## Serine/threonine-protein phosphatase alpha-2 isoform (Pp1-87B) in Drosophila melanogaster

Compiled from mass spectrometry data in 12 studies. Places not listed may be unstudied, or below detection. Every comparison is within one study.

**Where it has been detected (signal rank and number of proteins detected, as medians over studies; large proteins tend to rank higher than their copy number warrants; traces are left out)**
- S2R+ cells [rank 650 of 4200 (1 study)]
- testis [rank 910 of 5700 (1 study)]
- midgut [rank 470 of 1400 (3 studies, 430 to 860)]
- whole body [rank 790 of 2500 (2 studies, 700 to 870)]
- head [rank 1600 of 5800 (2 studies, 1500 to 1700)]

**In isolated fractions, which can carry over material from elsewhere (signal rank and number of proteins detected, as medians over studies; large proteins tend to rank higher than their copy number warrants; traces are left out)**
- L2-4 cells, chromatin [rank 270 of 3400 (1 study)]
- embryo, nuclear matrix [rank 180 of 1300 (1 study)]
- L2-4 cells, final pellet [rank 410 of 3300 (1 study)]
- L2-4 cells, soluble nuclear extract [rank 500 of 3800 (1 study)]
- L2-4 cells, cytoplasm [rank 490 of 3300 (1 study)]
- L2-4 cells, membranes [rank 690 of 3900 (1 study)]

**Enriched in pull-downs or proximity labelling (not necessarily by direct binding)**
- anti-protein A pull-downs from cryo-milled Drosophila melanogaster embryos; NTAP-Ph pull-down vs mock pull-down: 2-fold (n=3)